## ATP synthase subunit beta, mitochondrial (atp-2), Caenorhabditis elegans [P46561]

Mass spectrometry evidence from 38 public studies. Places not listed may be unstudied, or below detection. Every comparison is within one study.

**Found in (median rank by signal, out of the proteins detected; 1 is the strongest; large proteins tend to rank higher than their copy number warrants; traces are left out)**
- intestine | #4 of 2100 (1 study)
- larva | #5 of 3300 (1 study)
- dauer larva | #7 of 3100 (1 study)
- L4 larva | #8 of 3800 (2 studies, 5 to 12)
- whole body | #10 of 4700 (11 studies, middle half 5 to 60)
- whole body (Caenorhabditis elegans with Salmonella enterica) | #4 of 320 (1 study)
- gravid adult | #14 of 3400 (1 study)
- whole animal | #16 of 4300 (5 studies, 12 to 35)
- young adult | #14 of 3000 (4 studies, 7 to 81)
- whole organism | #19 of 3800 (7 studies, 7 to 180)
- gonad | #23 of 2500 (1 study)
- germline | #13 of 720 (1 study)
- adult worm | #35 of 2100 (1 study)
- whole worm | #30 of 1400 (1 study)
- embryo | #260 of 1900 (1 study)

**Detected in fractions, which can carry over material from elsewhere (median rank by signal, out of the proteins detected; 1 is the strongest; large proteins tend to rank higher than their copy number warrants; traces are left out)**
- whole animal, polysomes | #7 of 2900 (1 study)
- whole animal, insoluble fraction | #10 of 3900 (1 study)
- whole-animal lysate, soluble fraction | #12 of 4000 (1 study)
- larva, soluble fraction | #9 of 790 (1 study)
- whole-animal lysate, insoluble fraction | #17 of 2700 (1 study)
- L4 larva, mitochondria | #36 of 5900 (1 study)

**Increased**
- added Sip1 vs no added chaperone [insoluble fraction of lysate from non-synchronized hsp-17 deletion Caenorhabditis elegans heated at 37 °C]: 2.1× (n=4)
- rpn-6 RNAi vs empty vector RNAi [whole day 5 adult Caenorhabditis elegans worms]: 1.9× (n=3)

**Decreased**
- day 6 vs day 0, wild type [insoluble protein aggregates from Caenorhabditis elegans]: 2× (n=3)
- added Hsp16.2 vs no added chaperone [insoluble fraction of lysate from non-synchronized hsp-17 deletion Caenorhabditis elegans heated at 37 °C]: 1.7× (n=4)
- daf-2(e1370) vs wild type, both at day 15 of adulthood [whole adult C. elegans worms]: 1.6× (n=4)

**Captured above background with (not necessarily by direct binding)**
- ATG-18::GFP pull-down in wild-type vs N2 without GFP [anti-GFP pull-downs from adult Caenorhabditis elegans]: 3.4× (n=3)

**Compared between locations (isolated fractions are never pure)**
- gonad vs intestine, single-worm tissue [Caenorhabditis elegans]: 2.2× lower (n=6)
- gonad vs intestine, tissue pooled from five worms [Caenorhabditis elegans]: 3.1× lower (n=4)
- gonad vs intestine [Caenorhabditis elegans]: 2.8× lower (n=3)